== Albumin- and hemoglobin-depleted plasma proteome of male C57BL/6 mice 24 hours after sham head injury ==

Blood plasma was collected from male C57BL/6 mice 24 hours after a sham procedure. Sham mice serve as controls for a repetitive mild traumatic brain injury model and receive anaesthesia and handling without the head impacts. Before digestion and isobaric tag labelling, the plasma proteins were partly depleted of albumin and hemoglobin by solvent precipitation followed by selective resuspension in hexafluoroisopropanol.

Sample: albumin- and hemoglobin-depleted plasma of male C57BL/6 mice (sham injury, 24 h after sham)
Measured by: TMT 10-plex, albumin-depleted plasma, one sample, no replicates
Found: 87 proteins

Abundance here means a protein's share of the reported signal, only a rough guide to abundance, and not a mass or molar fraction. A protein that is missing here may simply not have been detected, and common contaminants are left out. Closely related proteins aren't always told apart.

Alb Albumin [P07724]  240000 ppm
Serpina1c Alpha-1-antitrypsin 1-3 [Q00896]  120000 ppm
Serpina1e Alpha-1-antitrypsin 1-5 [Q00898]  77000 ppm
Apoa1 Apolipoprotein A-I [Q00623]  73000 ppm
Hpx Hemopexin [Q91X72]  61000 ppm
Mug1 Murinoglobulin-1 [P28665]  43000 ppm
Tf Serotransferrin [Q921I1]  37000 ppm
Hba Hemoglobin subunit alpha [P01942]  34000 ppm
Hbbt1 Beta-globin [A8DUK4]  26000 ppm
Kng1 Kininogen-1 [O08677]  26000 ppm
Ces1c Carboxylesterase 1C [P23953]  25000 ppm
Ahsg Alpha-2-HS-glycoprotein [P29699]  19000 ppm
Serpina3k Serine protease inhibitor A3K [P07759]  18000 ppm
Serpinf2 Alpha-2-antiplasmin [Q61247]  17000 ppm
Serpinc1 Antithrombin-III [P32261]  16000 ppm
Pzp Pregnancy zone protein [Q61838]  16000 ppm
Gc Vitamin D-binding protein [P21614]  14000 ppm
Apoc1 Apolipoprotein C-I [P34928]  12000 ppm
Ighm Immunoglobulin heavy constant mu [P01872]  9800 ppm
Ttr Transthyretin [P07309]  9300 ppm
Serpina1d Alpha-1-antitrypsin 1-4 [Q00897]  8800 ppm
Orm1 Alpha-1-acid glycoprotein 1 [Q60590]  8300 ppm
Apoa4 Apolipoprotein A-IV [P06728]  8300 ppm
Ighg2c Protein Ighg2c [F6TQW2]  7200 ppm
Ighg1 Ig gamma-1 chain C region, membrane-bound form [P01869]  5200 ppm
Igkc Immunoglobulin kappa constant [P01837]  4900 ppm
Fetub Fetuin-B [Q9QXC1]  4200 ppm
Clu Clusterin [Q06890]  3900 ppm
Serpina6 Corticosteroid-binding globulin [Q06770]  3500 ppm
P06330 Ig heavy chain V region AC38 205.12  3300 ppm
Afm Afamin [O89020]  3300 ppm
H2-Q10 H-2 class I histocompatibility antigen, Q10 alpha chain [P01898]  2800 ppm
Serping1 Plasma protease C1 inhibitor [P97290]  2500 ppm
Fn1 Fibronectin [P11276]  2400 ppm
Cpn2 Carboxypeptidase N subunit 2 [Q9DBB9]  2300 ppm
P03987 Ig gamma-3 chain C region  2200 ppm
Cfi Complement factor I [Q61129]  2200 ppm
Ighg2b Immunoglobulin heavy constant gamma 2B [P01867]  2000 ppm
Serpina1b Alpha-1-antitrypsin 1-2 [P22599]  1800 ppm
P01644 Ig kappa chain V-V region HP R16.7  1800 ppm
Apoh Beta-2-glycoprotein 1 [Q01339]  1700 ppm
Itih4 Inter alpha-trypsin inhibitor, heavy chain 4 [A6X935]  1600 ppm
Hrg Histidine-rich glycoprotein [Q9ESB3]  1500 ppm
Hp Haptoglobin [Q61646]  1400 ppm
Plg Plasminogen [P20918]  1100 ppm
Serpina1a Alpha-1-antitrypsin 1-1 [P07758]  1100 ppm
Cfh Complement factor H [P06909]  1100 ppm
Serpina3n Serine protease inhibitor A3N [Q91WP6]  960 ppm
Apoc3 Apolipoprotein C-III [P33622]  880 ppm
C4bpa C4b-binding protein [P08607]  770 ppm
Cfd Complement factor D [P03953]  730 ppm
Il1rap Interleukin-1 receptor accessory protein [Q61730]  670 ppm
Igha Protein Igha [A0A0A6YXW6]  590 ppm
C7 Complement component C7 [D3YXF5]  580 ppm
Fga Fibrinogen alpha chain [E9PV24]  570 ppm
Masp2 Mannan-binding lectin serine protease 2 [Q91WP0]  560 ppm
Klkb1 Plasma kallikrein [P26262]  550 ppm
Azgp1 Zinc-alpha-2-glycoprotein [Q64726]  490 ppm
Lum Lumican [P51885]  460 ppm
C9 Complement component C9 [P06683]  460 ppm
F2 Prothrombin [P19221]  450 ppm
Apoa2 Apolipoprotein A-II [P09813]  440 ppm
Serpina7 Thyroxine-binding globulin [P61939]  360 ppm
Egfr Epidermal growth factor receptor [Q01279]  350 ppm
Vtn Vitronectin [P29788]  320 ppm
Lrg1 Leucine-rich HEV glycoprotein [Q91XL1]  310 ppm
Pon1 Serum paraoxonase/arylesterase 1 [P52430]  280 ppm
Rbp4 Retinol-binding protein 4 [Q00724]  270 ppm
Igkv4-59 Protein Igkv4-59 [A0A0B4J1I8]  230 ppm
P01729 Ig lambda-2 chain V region MOPC 315  210 ppm
Serpind1 Heparin cofactor 2 [P49182]  170 ppm
Ighv1-82 Protein Ighv1-82 [A0A0B4J1J7]  170 ppm
Mgam Maltase-glucoamylase [B5THE2]  120 ppm
Serpina3m Serine protease inhibitor A3M [Q03734]  110 ppm
Cd5l CD5 antigen-like [Q9QWK4]  92 ppm
AI182371 Protein AI182371 [A2AS37]  83 ppm
Igkv5-39 Protein Igkv5-39 [A0A075B5M7]  69 ppm
P01654 Ig kappa chain V-III region PC 2880/PC 1229  66 ppm
Apom Apolipoprotein M [Q9Z1R3]  65 ppm
Fcn1 Ficolin-1 [O70165]  51 ppm
P03977 Ig kappa chain V-III region 50S10.1  40 ppm
Pltp Phospholipid transfer protein [P55065]  31 ppm
Serpina10 Protein Z-dependent protease inhibitor [Q8R121]  24 ppm
Ighv1-47 Protein Ighv1-47 [A0A0A6YY41]  22 ppm
Kng2 HMW kininogen-II [Q6S9I3]  19 ppm
Lifr Leukemia inhibitory factor receptor [P42703]  12 ppm
B2m Beta-2-microglobulin [P01887]  3.3 ppm

Albumin still heads the list and both globin chains remain among the most abundant proteins, because this solvent-based depletion is less complete than antibody-based removal. Alongside them sit classic liver-secreted plasma proteins: several alpha-1-antitrypsin paralogues, apolipoprotein A-I, hemopexin, murinoglobulin-1 and transferrin. Carboxylesterase 1C is also prominent, as expected for mouse plasma, which unlike human plasma carries this enzyme.